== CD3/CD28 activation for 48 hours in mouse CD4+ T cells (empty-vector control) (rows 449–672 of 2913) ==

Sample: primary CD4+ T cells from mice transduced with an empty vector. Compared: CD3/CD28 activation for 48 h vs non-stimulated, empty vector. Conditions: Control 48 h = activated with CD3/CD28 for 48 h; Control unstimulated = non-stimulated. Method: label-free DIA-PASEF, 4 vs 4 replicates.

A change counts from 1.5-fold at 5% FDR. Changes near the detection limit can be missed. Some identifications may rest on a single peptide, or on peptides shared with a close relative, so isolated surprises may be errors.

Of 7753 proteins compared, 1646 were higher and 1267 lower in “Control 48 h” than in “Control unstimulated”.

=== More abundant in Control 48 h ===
gene,protein,fold_change,replicates_agreeing
Dhx33,ATP-dependent RNA helicase DHX33,3.1×,4/4
Polrmt,"DNA-directed RNA polymerase, mitochondrial",3.1×,4/4
Usp36,Ubiquitin carboxyl-terminal hydrolase 36,3×,4/4
B4galt5,"Beta-1,4-galactosyltransferase 5",3×,4/4
Twsg1,Twisted gastrulation protein homolog 1,3×,4/4
Gk,Glycerol kinase,3×,4/4
Rgn,Regucalcin,3×,4/4
Plg,Plasminogen,3×,4/4
Glrx2,"Glutaredoxin-2, mitochondrial",3×,4/4
Edem2,ER degradation-enhancing alpha-mannosidase-like protein 2,3×,4/4
Mmgt2,Membrane magnesium transporter 2,3×,4/4
Lgals7,Galectin,3×,4/4
Prorp,Mitochondrial ribonuclease P catalytic subunit,3×,4/4
Cpeb4,Cytoplasmic polyadenylation element-binding protein 4,3×,4/4
Gramd1b,Protein Aster-B,2.9×,4/4
Mterf3,"Transcription termination factor 3, mitochondrial",2.9×,4/4
Uxs1,UDP-glucuronic acid decarboxylase 1,2.9×,4/4
Fosl2,Fos-related antigen 2,2.9×,4/4
Tmem70,"Transmembrane protein 70, mitochondrial",2.9×,4/4
Tnfaip3,Tumor necrosis factor alpha-induced protein 3,2.9×,4/4
Eef1a2,Elongation factor 1-alpha 2,2.9×,4/4
Clptm1,Putative lipid scramblase CLPTM1,2.9×,4/4
P3h1,Prolyl 3-hydroxylase 1,2.9×,4/4
Otud5,OTU domain-containing protein 5,2.9×,4/4
Fam234b,Protein FAM234B,2.9×,4/4
Kctd5,BTB/POZ domain-containing protein KCTD5,2.9×,4/4
Creld1,Protein disulfide isomerase Creld1,2.9×,4/4
Mmgt1,ER membrane protein complex subunit 5,2.9×,4/4
Selenos,Selenoprotein S,2.9×,4/4
Rnf5,E3 ubiquitin-protein ligase RNF5,2.9×,4/4
Txndc15,Thioredoxin domain-containing protein 15,2.9×,4/4
Ebi3,Interleukin-27 subunit beta,2.9×,4/4
Ttc17,Tetratricopeptide repeat protein 17,2.9×,4/4
Pgs1,"CDP-diacylglycerol--glycerol-3-phosphate 3-phosphatidyltransferase, mitochondrial",2.9×,4/4
Fhl2,Four and a half LIM domains protein 2,2.8×,4/4
Grsf1,G-rich sequence factor 1,2.8×,4/4
Uck2,Uridine-cytidine kinase 2,2.8×,4/4
Tspan3,Tetraspanin-3,2.8×,4/4
Mrps36,Mitochondrial ribosomal protein S36,2.8×,4/4
Slc39a4,Zinc transporter ZIP4,2.8×,4/4
Timm23,Translocase of inner mitochondrial membrane 23,2.8×,4/4
Tfb2m,"Dimethyladenosine transferase 2, mitochondrial",2.8×,4/4
Ikbip,Inhibitor of nuclear factor kappa-B kinase-interacting protein,2.8×,4/4
Ccnd3,G1/S-specific cyclin-D3,2.8×,4/4
Cox7a2l,"Cytochrome c oxidase subunit 7A2-like, mitochondrial",2.8×,4/4
Bltp3b,Bridge-like lipid transfer protein family member 3B,2.8×,4/4
Pim1,Serine/threonine-protein kinase pim-1,2.8×,4/4
Vps37a,Vacuolar protein sorting-associated protein 37A,2.8×,4/4
Poglut2,Protein O-glucosyltransferase 2,2.8×,4/4
Gatm,"Glycine amidinotransferase, mitochondrial",2.8×,4/4
Agpat4,1-acyl-sn-glycerol-3-phosphate acyltransferase delta,2.8×,4/4
Slc29a3,Equilibrative nucleoside transporter 3,2.8×,4/4
Alg1,Chitobiosyldiphosphodolichol beta-mannosyltransferase,2.8×,4/4
Crip2,Cysteine-rich protein 2,2.8×,4/4
Zfp36l1,mRNA decay activator protein ZFP36L1,2.8×,4/4
Cd40lg,CD40 ligand,2.8×,4/4
Batf,Basic leucine zipper transcriptional factor ATF-like,2.7×,4/4
Rpl7l1,Large ribosomal subunit protein uL30-like 1,2.7×,4/4
Elof1,Transcription elongation factor 1 homolog,2.7×,4/4
Pex13,Peroxisomal membrane protein PEX13,2.7×,4/4
Ube2j1,Ubiquitin-conjugating enzyme E2J 1,2.7×,4/4
Traf4,TNF receptor-associated factor 4,2.7×,4/4
Crls1,Cardiolipin synthase (CMP-forming),2.7×,4/4
Abhd5,1-acylglycerol-3-phosphate O-acyltransferase ABHD5,2.7×,4/4
Ak1,Adenylate kinase isoenzyme 1,2.7×,4/4
Lad1,Ladinin-1,2.7×,4/4
Clk4,Dual specificity protein kinase CLK4,2.7×,4/4
Abhd13,Protein ABHD13,2.7×,4/4
Creld2,Protein disulfide isomerase Creld2,2.7×,4/4
Lancl3,LanC-like protein 3,2.7×,4/4
Alg11,"GDP-Man:Man(3)GlcNAc(2)-PP-Dol alpha-1,2-mannosyltransferase",2.7×,4/4
Twnk,Twinkle mtDNA helicase,2.7×,4/4
Nedd4,E3 ubiquitin-protein ligase NEDD4,2.7×,4/4
Farp1,"FERM, ARHGEF and pleckstrin domain-containing protein 1",2.7×,4/4
Cln3,Battenin,2.7×,4/4
Abcd3,ATP-binding cassette sub-family D member 3,2.7×,4/4
Cluh,Clustered mitochondria protein homolog,2.7×,4/4
Sdf2,Stromal cell-derived factor 2,2.7×,4/4
Cdk4,Cyclin-dependent kinase 4,2.7×,4/4
Ncs1,Neuronal calcium sensor 1,2.7×,4/4
Uchl1,Ubiquitin carboxyl-terminal hydrolase isozyme L1,2.7×,4/4
Dnajb5,DnaJ homolog subfamily B member 5,2.7×,4/4
Trex1,Three-prime repair exonuclease 1,2.6×,4/4
Znf703,Zinc finger protein 703,2.6×,4/4
Selenok,Selenoprotein K,2.6×,4/4
Cyp11a1,"Cholesterol side-chain cleavage enzyme, mitochondrial",2.6×,4/4
Tgfbr3,Transforming growth factor beta receptor type 3,2.6×,4/4
Ftsj3,pre-rRNA 2'-O-ribose RNA methyltransferase FTSJ3,2.6×,4/4
Tmem50a,Transmembrane protein 50A,2.6×,4/4
Ginm1,Glycoprotein integral membrane protein 1,2.6×,4/4
Abcg2,Broad substrate specificity ATP-binding cassette transporter ABCG2,2.6×,4/4
Pomt1,Protein O-mannosyl-transferase 1,2.6×,4/4
Sdcbp,Syntenin-1,2.6×,4/4
B9d2,B9 domain-containing protein 2,2.6×,4/4
Dgke,Diacylglycerol kinase epsilon,2.6×,4/4
Polr1a,DNA-directed RNA polymerase I subunit RPA1,2.6×,4/4
Ccdc134,Coiled-coil domain-containing protein 134,2.6×,4/4
Plbd1,Phospholipase B-like 1,2.6×,2/2
Ccnd2,G1/S-specific cyclin-D2,2.6×,4/4
Klrk1,NKG2-D type II integral membrane protein,2.6×,4/4
Mfn1,Mitofusin-1,2.6×,4/4
Tomm22,Mitochondrial import receptor subunit TOM22 homolog,2.6×,4/4
Metap1d,"Methionine aminopeptidase 1D, mitochondrial",2.6×,4/4
Pofut2,GDP-fucose protein O-fucosyltransferase 2,2.6×,4/4
Eaf1,ELL-associated factor 1,2.6×,4/4
Hyou1,Hypoxia up-regulated protein 1,2.6×,4/4

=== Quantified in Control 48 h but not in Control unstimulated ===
gene,name,replicates_detected
Obsl1,Obscurin-like protein 1,4/4
Znf827,Zinc finger protein 827,4/4
Nrros,Transforming growth factor beta activator LRRC33,4/4
Atf6,Cyclic AMP-dependent transcription factor ATF-6 alpha,4/4
Cep290,Centrosomal protein of 290 kDa,4/4
Synj2,Synaptojanin-2,4/4
Cask,Peripheral plasma membrane protein CASK,4/4
Gzmf,Granzyme F,4/4
St3gal6,"Type 2 lactosamine alpha-2,3-sialyltransferase",4/4
Tanc2,Protein TANC2,4/4
Enc1,Ectoderm-neural cortex protein 1,4/4
Zfp472,Zinc finger protein 472,4/4

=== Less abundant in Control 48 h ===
gene,name,fold_change,replicates_agreeing
Dr1,Protein Dr1,2.8×,4/4
Limd2,LIM domain-containing protein 2,2.7×,4/4
Lamtor4,Ragulator complex protein LAMTOR4,2.7×,3/3
H2bc12,Histone H2B type 1-K,2.7×,4/4
Tfeb,Transcription factor EB,2.7×,4/4
Sepsecs,O-phosphoseryl-tRNA(Sec) selenium transferase,2.7×,4/4
Gbp8,Guanylate-binding protein 8,2.7×,4/4
Mindy2,Ubiquitin carboxyl-terminal hydrolase MINDY-2,2.7×,4/4
Rigi,Antiviral innate immune response receptor RIG-I,2.7×,4/4
Anxa5,Annexin A5,2.7×,4/4
Gbe1,"1,4-alpha-glucan-branching enzyme",2.7×,4/4
Gbp3,Guanylate-binding protein 3,2.7×,4/4
Ing1,Inhibitor of growth protein 1,2.7×,4/4
Stk10,Serine/threonine-protein kinase 10,2.7×,4/4
Pgm2l1,"Glucose 1,6-bisphosphate synthase",2.7×,4/4
Cd86,T-lymphocyte activation antigen CD86,2.7×,4/4
Megf10,Multiple epidermal growth factor-like domains protein 10,2.7×,4/4
Ms4a4b,Chandra protein,2.7×,4/4
S1pr1,Sphingosine 1-phosphate receptor 1,2.7×,2/2
Sptbn1,"Spectrin beta chain, non-erythrocytic 1",2.7×,4/4
Fyb1,FYN-binding protein 1,2.6×,4/4
Mgarp,Protein MGARP,2.6×,4/4
Kbtbd2,Kelch repeat and BTB domain-containing protein 2,2.6×,3/3
Tgm2,Protein-glutamine gamma-glutamyltransferase 2,2.6×,4/4
Gimap6,GTPase IMAP family member 6,2.6×,4/4
Cpm,Carboxypeptidase M,2.6×,4/4
Lta4h,Leukotriene A-4 hydrolase,2.6×,4/4
Igfbp2,Insulin-like growth factor-binding protein 2,2.6×,4/4
Sash3,SAM and SH3 domain-containing protein 3,2.6×,4/4
Oas3,2'-5'-oligoadenylate synthase 3,2.6×,4/4
Pcbp3,Poly(rC)-binding protein 3,2.6×,4/4
Ms4a6b,Membrane-spanning 4-domains subfamily A member 6B,2.6×,4/4
Smarca2,SWI/SNF-related matrix-associated actin-dependent regulator of chromatin subfamily A member 2,2.6×,4/4
Spin2c,Spindlin-2C,2.6×,2/2
Cpq,Carboxypeptidase Q,2.6×,4/4
Ddb2,DNA damage-binding protein 2,2.6×,4/4
Calhm6,Calcium homeostasis modulator protein 6,2.6×,3/3
Bcl9,B-cell CLL/lymphoma 9 protein,2.6×,4/4
Arhgap45,Rho GTPase activating protein 45,2.6×,4/4
Kdm4b,Lysine-specific demethylase 4B,2.6×,4/4
Rgs19,GAIP/RGS19 short isoform,2.6×,4/4
Tmsb4x,Thymosin beta-4,2.6×,4/4
Crip1,Cysteine-rich protein 1,2.6×,4/4
Emp3,Epithelial membrane protein 3,2.6×,4/4
Dennd1c,DENN domain-containing protein 1C,2.6×,4/4
Zc3h12d,Zinc finger CCCH type containing 12D,2.6×,4/4
Ssbp3,Single-stranded DNA-binding protein 3,2.6×,4/4
Abca7,ATP-binding cassette sub-family A member 7,2.6×,4/4
Max,Protein max,2.6×,4/4
Twf2,Twinfilin-2,2.6×,4/4
Ssh2,Protein phosphatase Slingshot homolog 2,2.6×,4/4
Mki67,Proliferation marker protein Ki-67,2.5×,4/4
Trp53inp1,Tumor protein p53-inducible nuclear protein 1,2.5×,4/4
Park7,Parkinson disease protein 7 homolog,2.5×,4/4
Mbd4,Methyl-CpG-binding domain protein 4,2.5×,3/3
Casp9,Caspase-9,2.5×,4/4
Copz1,Coatomer subunit zeta-1,2.5×,4/4
Ptma,Prothymosin alpha,2.5×,4/4
Isg20,Interferon-stimulated gene 20 kDa protein,2.5×,4/4
Trav4-3,T cell receptor alpha variable 4D-3,2.5×,4/4
S100a13,Protein S100-A13,2.5×,4/4
Gbp9,Guanylate-binding protein 9,2.5×,4/4
Ctps2,CTP synthase 2,2.5×,4/4
Mndal,Myeloid nuclear differentiation antigen like,2.5×,4/4
Mob2,MOB kinase activator 2,2.5×,4/4
Scrn3,Secernin-3,2.5×,4/4
Uba7,Ubiquitin-like modifier-activating enzyme 7,2.5×,4/4
Cytip,Cytohesin-interacting protein,2.5×,4/4
Samd9l,Sterile alpha motif domain-containing protein 9-like,2.5×,4/4
Arhgap27,Rho GTPase-activating protein 27,2.5×,4/4
Prkcb,Protein kinase C beta type,2.5×,4/4
Mapk3,Mitogen-activated protein kinase 3,2.5×,4/4
Lef1,Lymphoid enhancer-binding factor 1,2.5×,4/4
Naga,Alpha-N-acetylgalactosaminidase,2.5×,4/4
Hide1,Protein HIDE1,2.5×,3/3
Foxo1,Forkhead box protein O1,2.5×,4/4
Hp1bp3,Heterochromatin protein 1-binding protein 3,2.5×,4/4
Eif4e3,Eukaryotic translation initiation factor 4E type 3,2.5×,4/4
Arhgdib,Rho GDP-dissociation inhibitor 2,2.5×,4/4
Nusap1,Nucleolar and spindle-associated protein 1,2.5×,4/4
Nudt16,U8 snoRNA-decapping enzyme,2.5×,4/4
Slamf6,SLAM family member 6,2.5×,4/4
Phc3,Polyhomeotic 3,2.5×,4/4
Plekhf1,Pleckstrin homology domain-containing family F member 1,2.5×,4/4
Pcmtd2,Protein-L-isoaspartate O-methyltransferase domain-containing protein 2,2.5×,4/4
Pgm1,Phosphoglucomutase-1,2.5×,4/4
Evl,Ena/VASP-like protein,2.5×,4/4
Ptms,Parathymosin,2.5×,4/4
Wipf1,WAS/WASL-interacting protein family member 1,2.5×,4/4
Ppp1r14b,Protein phosphatase 1 regulatory subunit 14B,2.4×,2/2
Tnfaip8l1,Tumor necrosis factor alpha-induced protein 8-like protein 1,2.4×,4/4
Heca,"Hdc homolog, cell cycle regulator",2.4×,4/4
Nfic,Nuclear factor 1 C-type,2.4×,4/4
Tnfrsf14,"Tumor necrosis factor receptor superfamily, member 14 (herpesvirus entry mediator)",2.4×,2/2
Pts,6-pyruvoyl tetrahydrobiopterin synthase,2.4×,4/4
Jpt1,Jupiter microtubule associated homolog 1,2.4×,4/4
Neil3,Endonuclease 8-like 3,2.4×,4/4
Cep97,Centrosomal protein of 97 kDa,2.4×,4/4
Nudt14,Uridine diphosphate glucose pyrophosphatase NUDT14,2.4×,4/4
Anp32a,Acidic leucine-rich nuclear phosphoprotein 32 family member A,2.4×,4/4
Selenow,Selenoprotein W,2.4×,2/2
Postn,Periostin,2.4×,4/4
Ctsb,Cathepsin B,2.4×,4/4
Churc1,Protein Churchill,2.4×,3/3
N4bp2,NEDD4 binding protein 2,2.4×,4/4
Clec2d,C-type lectin domain family 2 member D,2.4×,4/4